Title: Proteome of an oxaborole-resistant Pseudomonas aeruginosa mutant (mutant 7) compared with its wild-type parent (rows 1–221 of 665)

Oxaboroles are boron-containing antimicrobial compounds, several of which block protein synthesis by trapping tRNA in the editing site of leucyl-tRNA synthetase. Resistant mutants of P. aeruginosa PA14 were selected, and whole-cell proteomes of one of them and of the wild type were compared after growth in LB to early stationary phase. Proteins were identified against the PAO1 reference proteome, so gene names follow PAO1 nomenclature.

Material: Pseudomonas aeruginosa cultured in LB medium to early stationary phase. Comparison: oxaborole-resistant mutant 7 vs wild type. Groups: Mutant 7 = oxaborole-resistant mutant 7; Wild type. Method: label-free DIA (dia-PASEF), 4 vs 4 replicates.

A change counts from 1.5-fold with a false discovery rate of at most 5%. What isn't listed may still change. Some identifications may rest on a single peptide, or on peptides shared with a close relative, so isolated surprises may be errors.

Of 2787 proteins tested, 325 were higher and 340 lower in “Mutant 7” than in “Wild type”.

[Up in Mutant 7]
* PA2813 – Probable glutathione S-transferase [Q9I030] [15-fold, 4/4 agree]
* PA4714 – DUF411 domain-containing protein [Q9HV84] [11-fold, 4/4 agree]
* PA2812 – Probable ATP-binding component of ABC transporter [Q9I031] [10-fold, 4/4 agree]
* slyD – Peptidyl-prolyl cis-trans isomerase [Q9I5A3] [7.5-fold, 4/4 agree]
* xenB – Xenobiotic reductase [Q9HW45] [7.2-fold, 4/4 agree]
* rpmF – Large ribosomal subunit protein bL32 [Q9HZN4] [5.7-fold, 4/4 agree]
* PA0318 – Fumarylacetoacetase-like C-terminal domain-containing protein [Q9I6H3] [5.6-fold, 4/4 agree]
* phnW – 2-aminoethylphosphonate--pyruvate transaminase [Q9I434] [5.5-fold, 4/4 agree]
* PA4354 – HTH arsR-type domain-containing protein [Q9HW47] [5.3-fold, 4/4 agree]
* hfq – RNA-binding protein Hfq [Q9HUM0] [4.9-fold, 4/4 agree]
* ccoN1 – cytochrome-c oxidase [Q9I3G3] [4.7-fold, 4/4 agree]
* PA4639 – Lipoprotein [Q9HVF2] [4.5-fold, 4/4 agree]
* PA4353 – ACP phosphodiesterase [Q9HW48] [4.2-fold, 4/4 agree]
* proC – Pyrroline-5-carboxylate reductase [P22008] [4.2-fold, 4/4 agree]
* sdhD – Succinate dehydrogenase hydrophobic membrane anchor subunit [Q9I3D6] [4.2-fold, 4/4 agree]
* PA3306 – Fe2OG dioxygenase domain-containing protein [Q9HYT8] [4.2-fold, 4/4 agree]
* erpA – Iron-sulfur cluster insertion protein ErpA [Q9I5Q6] [3.8-fold, 4/4 agree]
* ptsH – Phosphocarrier protein HPr [Q9HVV2] [3.7-fold, 4/4 agree]
* PA1333 – Lipoprotein [Q9I411] [3.7-fold, 4/4 agree]
* iscR – IscR [Q9HXI7] [3.6-fold, 4/4 agree]
* ppnP – Pyrimidine/purine nucleoside phosphorylase [Q9I3E3] [3.5-fold, 4/4 agree]
* PA4319 – Stage II sporulation protein M [Q9HW82] [3.3-fold, 4/4 agree]
* PA3694 – Lipoprotein [Q9HXU6] [3.3-fold, 4/4 agree]
* putP – Sodium/proline symporter [Q9I5F5] [3.3-fold, 4/4 agree]
* iscA – Iron-binding protein IscA [Q9HXJ0] [3.2-fold, 4/4 agree]
* PA2993 – FAD:protein FMN transferase [Q9HZL2] [3.1-fold, 4/4 agree]
* PA4873 – Probable heat-shock protein [Q9HUU0] [3.1-fold, 4/4 agree]
* gcvP1 – Glycine dehydrogenase (decarboxylating) 1 [Q9I137] [3-fold, 4/4 agree]
* gcvT2 – aminomethyltransferase [Q9I140] [3-fold, 4/4 agree]
* PA1470 – Probable short-chain dehydrogenase [Q9I3P2] [2.9-fold, 4/4 agree]
* PA3170 – Amidohydrolase-related domain-containing protein [Q9HZ64] [2.9-fold, 4/4 agree]
* PA5195 – Heat shock protein 15 [Q9HTZ4] [2.9-fold, 4/4 agree]
* osmE – Osmotically inducible lipoprotein OsmE [Q9HUT7] [2.9-fold, 4/4 agree]
* rplC – Large ribosomal subunit protein uL3 [Q9HWD5] [2.9-fold, 4/4 agree]
* apaG – Protein ApaG [Q9I5U6] [2.9-fold, 4/4 agree]
* ptxS – HTH-type transcriptional regulator PtxS [G3XD97] [2.8-fold, 4/4 agree]
* PA0528 – Probable transcriptional regulator [Q9I608] [2.8-fold, 4/4 agree]
* holA – DNA polymerase III subunit delta [Q9HX31] [2.8-fold, 4/4 agree]
* amiB – ATP-dependent protease ATP-binding subunit-like protein AmiB [Q51416] [2.8-fold, 4/4 agree]
* PA0732 – L,D-transpeptidase catalytic domain-containing protein [Q9I5J7] [2.8-fold, 4/4 agree]
* clpS – ATP-dependent Clp protease adapter protein ClpS [Q9I0L7] [2.8-fold, 4/4 agree]
* PA1676 – Transmembrane protein [Q9I349] [2.8-fold, 4/4 agree]
* trmL – tRNA (cytidine(34)-2'-O)-methyltransferase [Q9HU57] [2.7-fold, 4/4 agree]
* PA2666 – 6-carboxy-5,6,7,8-tetrahydropterin synthase [Q9I0H2] [2.7-fold, 4/4 agree]
* phnX – Phosphonoacetaldehyde hydrolase [Q9I433] [2.7-fold, 4/4 agree]
* hupA – DNA-binding protein HU-alpha [Q9HTL0] [2.7-fold, 4/4 agree]
* PA2946 – Cobalt transporter [Q9HZQ1] [2.7-fold, 4/4 agree]
* minC – Probable septum site-determining protein MinC [Q9HYZ7] [2.7-fold, 4/4 agree]
* PA2972 – 7-methyl-GTP pyrophosphatase [Q9HZN2] [2.7-fold, 4/4 agree]
* PA0456 – Probable cold-shock protein [Q9I662] [2.6-fold, 4/4 agree]
* rpsL – Small ribosomal subunit protein uS12 [Q9HWD0] [2.6-fold, 4/4 agree]
* rpsK – Small ribosomal subunit protein uS11 [Q9HWF8] [2.6-fold, 4/4 agree]
* PA1624 – Uncharacterized protein PA1624 [Q9I398] [2.6-fold, 4/4 agree]
* PA4426 – BON domain-containing protein [Q9HVY9] [2.6-fold, 4/4 agree]
* PA2177 – histidine kinase [Q9I1T8] [2.5-fold, 4/4 agree]
* nqrF – Na(+)-translocating NADH-quinone reductase subunit F [Q9HZL1] [2.5-fold, 4/4 agree]
* anr – Transcriptional activator protein anr [P23926] [2.5-fold, 4/4 agree]
* PA3173 – Probable short-chain dehydrogenase [Q9HZ61] [2.5-fold, 4/4 agree]
* PA0769 – DUF4845 domain-containing protein [Q9I5G6] [2.5-fold, 4/4 agree]
* rlmN – Dual-specificity RNA methyltransferase RlmN [Q51385] [2.5-fold, 4/4 agree]
* ccoP1 – Cbb3-type cytochrome c oxidase subunit [Q9I3G5] [2.4-fold, 4/4 agree]
* cysH – Adenosine 5'-phosphosulfate reductase [O05927] [2.4-fold, 4/4 agree]
* serC – Phosphoserine aminotransferase [Q9HZ66] [2.4-fold, 4/4 agree]
* lpxL – Lipid A biosynthesis acyltransferase [Q9HYZ8] [2.4-fold, 4/4 agree]
* ccmH – Cytochrome c-type biogenesis protein CcmH [Q9I3N0] [2.4-fold, 4/4 agree]
* PA3674 – Lipoprotein [Q9HXW6] [2.4-fold, 4/4 agree]
* PA2260 – AP endonuclease [Q9I1L3] [2.4-fold, 4/4 agree]
* mraZ – Transcriptional regulator MraZ [Q9HVZ4] [2.3-fold, 4/4 agree]
* speH – S-adenosylmethionine decarboxylase proenzyme [Q9HV35] [2.3-fold, 4/4 agree]
* pyrR – Bifunctional protein PyrR [Q9X6W6] [2.3-fold, 4/4 agree]
* rplL – Large ribosomal subunit protein bL12 [Q9HWC8] [2.3-fold, 4/4 agree]
* ddlA – D-alanine--D-alanine ligase A [Q9HWI0] [2.3-fold, 4/4 agree]
* pilZ – Type 4 fimbrial biogenesis protein PilZ [G3XCZ3] [2.3-fold, 4/4 agree]

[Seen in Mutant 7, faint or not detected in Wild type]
* mexF – Efflux pump membrane transporter [Q9I0Y8] [4/4 replicates]
* PA2980 – UPF0434 protein PA2980 [Q9HZM4] [4/4 replicates]
* PA3234 – Probable sodium:solute symporter [Q9HZ06] [4/4 replicates]
* PA4222 – Probable ATP-binding component of ABC transporter [Q9HWG7] [4/4 replicates]
* phnB – Anthranilate synthase component 2, pyocyanine specific [P09786] [4/4 replicates]
* PA0246 – Probable major facilitator superfamily (MFS) transporter [Q9I6P2] [4/4 replicates]
* PA0813 – Aminotransferase class V domain-containing protein [Q9I5C6] [4/4 replicates]
* PA0545 – FAD-binding FR-type domain-containing protein [Q9I5Z1] [4/4 replicates]
* PA2759 – Lipoprotein [Q9I084] [4/4 replicates]
* folB – 7,8-dihydroneopterin aldolase [Q9I5V5] [4/4 replicates]
* PA1970 – Lipoprotein [Q9I2D4] [4/4 replicates]
* PA5370 – Probable major facilitator superfamily (MFS) transporter [Q9HTJ4] [4/4 replicates]
* trpB – Tryptophan synthase beta chain [P07345] [4/4 replicates]
* tesA – Esterase TesA [Q9HZY8] [4/4 replicates]
* PA4478 – dTTP/UTP pyrophosphatase [Q9HVU3] [4/4 replicates]
* PA4396 – Probable two-component response regulator [Q9HW10] [4/4 replicates]
* PA1926 – YcaO domain-containing protein [Q9I2H8] [4/4 replicates]
* rnfG – Ion-translocating oxidoreductase complex subunit G [Q9HYB6] [4/4 replicates]
* glpE – Thiosulfate sulfurtransferase GlpE [Q9I5U8] [4/4 replicates]
* PA4371 – Cytochrome c domain-containing protein [Q9HW31] [4/4 replicates]
* PA4424 – UPF0102 protein PA4424 [Q9HVZ1] [4/4 replicates]
* aspP – ADP-ribose pyrophosphatase [Q9HUJ4] [4/4 replicates]
* PA2486 – Uncharacterized protein [Q9I0Z6] [4/4 replicates]
* PA3454 – Probable acyl-CoA thiolase [Q9HYF2] [4/4 replicates]
* rcsF – Putative S-adenosylmethionine-dependent methyltransferase RcsF [Q9RPT0] [4/4 replicates]
* PA1408 – Uncharacterized protein [Q9I3T6] [4/4 replicates]
* hitB – Iron (III)-transport system permease HitB [Q9HVA7] [4/4 replicates]
* PA2706 – CENP-V/GFA domain-containing protein [Q9I0D6] [4/4 replicates]
* PA3106 – Uncharacterized oxidoreductase PA3106 [Q51576] [4/4 replicates]
* PA1316 – Probable major facilitator superfamily (MFS) transporter [Q9I428] [4/4 replicates]
* PA4914 – Probable transcriptional regulator [Q9HUP9] [4/4 replicates]
* PA0653 – OsmC family protein [G3XDA4] [4/4 replicates]
* PA1679 – N-acetyltransferase [Q9I346] [4/4 replicates]
* PA3018 – Uncharacterized protein [Q9HZI8] [4/4 replicates]
* azoR3 – FMN-dependent NADH:quinone oxidoreductase 3 [Q9HZ17] [4/4 replicates]
* queC – 7-cyano-7-deazaguanine synthase [Q9I4Z2] [4/4 replicates]
* PA5236 – Probable aromatic hydrocarbon reductase [Q9HTV4] [4/4 replicates]
* PA3782 – Probable transcriptional regulator [Q9HXL3] [4/4 replicates]
* PA4183 – VOC family protein [Q9HWJ8] [4/4 replicates]
* PA5359 – Lipoprotein [Q9HTJ9] [4/4 replicates]
* dut – Deoxyuridine 5'-triphosphate nucleotidohydrolase [Q9HTN3] [4/4 replicates]
* PA2604 – Uncharacterized protein PA2604 [Q03268] [4/4 replicates]
* PA0661 – Protoporphyrinogen IX oxidase [Q9I5R0] [4/4 replicates]
* PA0602 – Probable binding protein component of ABC transporter [Q9I5T6] [4/4 replicates]
* PA0624 – Phage tail assembly protein [G3XCX2] [4/4 replicates]
* PA3961 – Probable ATP-dependent helicase [Q9HX55] [4/4 replicates]
* cyaB – CyaB [Q9HZ23] [4/4 replicates]
* PA2263 – Probable 2-hydroxyacid dehydrogenase [Q9I1L0] [4/4 replicates]
* holB – DNA polymerase III subunit delta' [P52024] [4/4 replicates]

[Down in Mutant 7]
* opmD – Probable outer membrane protein [Q9HWH3] [11-fold, 2/2 agree]
* PA3829 – Xaa-Pro dipeptidyl-peptidase-like domain-containing protein [Q9HXH3] [8.6-fold, 4/4 agree]
* PA2542 – Translocation/assembly module TamB [Q9I0U2] [7.8-fold, 3/3 agree]
* PA3726 – YaeQ family protein [Q9HXR6] [7.6-fold, 4/4 agree]
* oprD – Porin D [P32722] [7-fold, 4/4 agree]
* mucA – Sigma factor AlgU negative regulatory protein [P38107] [6-fold, 4/4 agree]
* phzA2 – Phenazine biosynthesis protein PhzA2 [Q9I2J9] [5.6-fold, 4/4 agree]
* cbpD – Chitin-binding protein CbpD [Q9I589] [5.5-fold, 4/4 agree]
* PA1464 – Probable purine-binding chemotaxis protein [G3XD72] [5.2-fold, 4/4 agree]
* PA4651 – Probable pili assembly chaperone [Q9HVE1] [5.1-fold, 4/4 agree]
* nqrD – Na(+)-translocating NADH-quinone reductase subunit D [Q9HZK9] [5-fold, 4/4 agree]
* agmR – Glycerol metabolism activator [P29369] [4.9-fold, 4/4 agree]
* chiC – chitinase [Q9I1H5] [4.9-fold, 4/4 agree]
* phzH – asparagine synthase (glutamine-hydrolyzing) [Q9I781] [4.8-fold, 4/4 agree]
* phzA1 – Phenazine biosynthesis protein PhzA1 [Q9HWH1] [4.8-fold, 4/4 agree]
* PA2090 – Luciferase-like domain-containing protein [Q9I225] [4.8-fold, 3/3 agree]
* PA1914 – DUF2599 domain-containing protein [Q9I2J0] [4.8-fold, 3/3 agree]
* exsD – Transcriptional antiactivator ExsD [Q9I321] [4.8-fold, 4/4 agree]
* PA0656 – Probable HIT family protein [Q9I5R5] [4.8-fold, 4/4 agree]
* phzF1 – Trans-2,3-dihydro-3-hydroxyanthranilate isomerase [O69754] [4.7-fold, 4/4 agree]
* PA2069 – Probable carbamoyl transferase [Q9I246] [4.7-fold, 4/4 agree]
* mgtA – Magnesium-transporting ATPase, P-type 1 [Q9HUY5] [4.7-fold, 4/4 agree]
* phzB1 – Phenazine biosynthesis protein PhzB1 [O69753] [4.4-fold, 4/4 agree]
* PA1688 – Uncharacterized protein [G3XD03] [4.3-fold, 4/4 agree]
* phzD1/phzD2 – Phenazine biosynthesis protein PhzD1 [P0DPB9] [4.3-fold, 4/4 agree]
* PA3618 – Nicotinamide-nucleotide amidohydrolase PncC [Q9HY10] [4.2-fold, 4/4 agree]
* PA1658 – Type VI secretion system contractile sheath large subunit [Q9I367] [4.1-fold, 4/4 agree]
* PA1404 – Uncharacterized protein [Q9I3U0] [4-fold, 3/3 agree]
* PA1530 – Transmembrane protein [Q9I3I3] [4-fold, 4/4 agree]
* PA1137 – Probable oxidoreductase [Q9I4J8] [4-fold, 4/4 agree]
* metE – 5-methyltetrahydropteroyltriglutamate--homocysteine methyltransferase [P57703] [3.8-fold, 4/4 agree]
* PA4643 – Secreted protein [Q9HVE9] [3.7-fold, 3/3 agree]
* PA3739 – Probable sodium/hydrogen antiporter [Q9HXQ5] [3.5-fold, 4/4 agree]
* phzC1 – Phospho-2-dehydro-3-deoxyheptonate aldolase [Q7DC82] [3.4-fold, 4/4 agree]
* PA2793 – Lipoprotein [Q9I050] [3.4-fold, 4/4 agree]
* PA0028 – Lipoprotein [Q9I7A2] [3.4-fold, 4/4 agree]
* bauA – Beta-alanine--pyruvate aminotransferase [Q9I700] [3.4-fold, 4/4 agree]
* phzE1 – anthranilate synthase [Q7DC81] [3.3-fold, 4/4 agree]
* glcE – Glycolate oxidase subunit GlcE [Q9HTK4] [3.2-fold, 4/4 agree]
* PA1660 – Type VI secretion system baseplate subunit TssF [Q9I365] [3.2-fold, 4/4 agree]
* PA4738 – UPF0337 protein PA4738 [Q9HV61] [3.2-fold, 4/4 agree]
* ladS – histidine kinase [Q9HX42] [3.1-fold, 2/2 agree]
* PA0565 – Carboxymuconolactone decarboxylase-like domain-containing protein [Q9I5X1] [3.1-fold, 4/4 agree]
* acpP2 – Acyl carrier protein 2 [O52658] [3.1-fold, 4/4 agree]
* PA3347 – STAS domain-containing protein [Q9HYP8] [3.1-fold, 4/4 agree]
* PA2021 – DUF3203 family protein [Q9I293] [3.1-fold, 4/4 agree]
* PA0961 – Probable cold-shock protein [Q9I4Z8] [3-fold, 4/4 agree]
* gcvH2 – Glycine cleavage system H protein 2 [Q9HTX6] [3-fold, 4/4 agree]
* PA2363 – Type VI secretion system baseplate subunit TssK [Q9I1B6] [3-fold, 4/4 agree]
* PA5285 – Transcriptional regulator SutA RNAP-binding domain-containing protein [Q9HTR9] [2.9-fold, 4/4 agree]
* ubiJ – Ubiquinone biosynthesis accessory factor UbiJ [Q9HUB9] [2.9-fold, 2/2 agree]
* PA5178 – Peptidoglycan-binding protein LysM [Q9HU11] [2.9-fold, 4/4 agree]
* opdC – Histidine porin OpdC [Q9I6X0] [2.9-fold, 2/2 agree]
* pprB – Two-component response regulator PprB [Q9HWA4] [2.9-fold, 2/2 agree]
* PA1791 – Band 7 domain-containing protein [Q9I2V1] [2.8-fold, 4/4 agree]
* PA4463 – Ribosome hibernation promoting factor [Q9HVV5] [2.8-fold, 4/4 agree]
* PA0345 – DUF2868 domain-containing protein [Q9I6E8] [2.8-fold, 3/3 agree]
* PA3520 – HMA domain-containing protein [Q9HY89] [2.8-fold, 3/3 agree]
* nrdJb – ribonucleoside-diphosphate reductase [Q9HT77] [2.8-fold, 4/4 agree]
* PA2331 – Carboxymuconolactone decarboxylase-like domain-containing protein [Q9I1E7] [2.7-fold, 4/4 agree]
* PA3045 – Probable two-component response regulator [Q9HZG3] [2.7-fold, 4/4 agree]
* PA1216 – Methyltransferase domain-containing protein [Q9I4C2] [2.7-fold, 4/4 agree]
* PA0057 – Metallo-beta-lactamase domain-containing protein [Q9I775] [2.7-fold, 4/4 agree]
* PA0122 – Hemolysin [Q9I710] [2.7-fold, 4/4 agree]
* PA5028 – AAA domain-containing protein [Q9HUE1] [2.7-fold, 4/4 agree]
* PA4739 – BON domain-containing protein [Q9HV60] [2.7-fold, 4/4 agree]
* PA4715 – Probable aminotransferase [Q9HV83] [2.6-fold, 4/4 agree]
* PA4492 – DUF2135 domain-containing protein [Q9HVS9] [2.6-fold, 4/4 agree]
* lasB – Elastase [P14756] [2.6-fold, 4/4 agree]
* PA1817 – SnoaL-like domain-containing protein [Q9I2S8] [2.6-fold, 4/4 agree]
* PA2330 – Acyl-CoA dehydrogenase/oxidase N-terminal domain-containing protein [Q9I1E8] [2.6-fold, 4/4 agree]
* PA4078 – Probable nonribosomal peptide synthetase [Q9HWV0] [2.6-fold, 4/4 agree]
* PA4170 – FAD/NAD(P)-binding domain-containing protein [Q9HWL1] [2.5-fold, 4/4 agree]

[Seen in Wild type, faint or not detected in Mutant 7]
* mexH – Probable Resistance-Nodulation-Cell Division (RND) efflux membrane fusion protein [Q9HWH5] [4/4 replicates]
* pscQ – Translocation protein in type III secretion [Q9I333] [4/4 replicates]
* mexI – Probable Resistance-Nodulation-Cell Division (RND) efflux transporter [Q9HWH4] [4/4 replicates]
* PA0351 – Phosphoesterase [Q9I6E2] [4/4 replicates]
* exsE – Type III secretion regulatory protein ExsE [Q9I322] [4/4 replicates]
* pcrH – Regulatory protein PcrH [Q9I325] [4/4 replicates]
* PA0221 – Probable aminotransferase [Q9I6R7] [4/4 replicates]
* coxB – Cytochrome c oxidase subunit 2 [Q9I727] [4/4 replicates]
* azu – Azurin [P00282] [4/4 replicates]
* PA4036 – histidine kinase [Q9HWZ1] [4/4 replicates]
* pscB – Type III export apparatus protein [Q9I320] [4/4 replicates]
* wspB – CheW-like domain-containing protein [Q9HXT4] [4/4 replicates]
* pscC – Type 3 secretion system secretin [Q9I319] [4/4 replicates]
* PA3985 – DUF218 domain-containing protein [Q9HX35] [4/4 replicates]
* ohrR – OhrR [Q9HZZ4] [4/4 replicates]
* PA0968 – Thioesterase domain-containing protein [Q9I4Z5] [4/4 replicates]
* exsB – Type 3 secretion system pilotin [P26994] [4/4 replicates]
* hcpA – Major exported protein [Q9HI36] [4/4 replicates]
* narI – Respiratory nitrate reductase gamma chain [G3XD18] [4/4 replicates]
* pcrD – Type III secretory apparatus protein PcrD [Q9I327] [4/4 replicates]
* PA3310 – Phosphoethanolamine--lipid A transferase [Q9HYT4] [4/4 replicates]
* PA1887 – Secreted protein [Q9I2L0] [4/4 replicates]
* znuC – Zinc import ATP-binding protein ZnuC [Q9HT73] [4/4 replicates]
* PA1299 – UPF0260 protein PA1299 [Q9I445] [4/4 replicates]
* PA0440 – Probable oxidoreductase [Q9I677] [4/4 replicates]
* PA5153 – Amino acid (Lysine/arginine/ornithine/histidine/octopine) ABC transporter periplasmic binding protein [Q9HU31] [4/4 replicates]

The efflux pump subunit MexF was detected only in the mutant, and the MexT-controlled genes xenB, PA2813, PA2812 and PA4354 rose several-fold. At the same time the porin OprD, phenazine biosynthesis enzymes, the MexGHI-OpmD pump and type III secretion proteins fell or were not detected. This pattern resembles known MexEF-OprN-overexpressing mutants, but the causal mutation is not given, and secondary mutations cannot be excluded.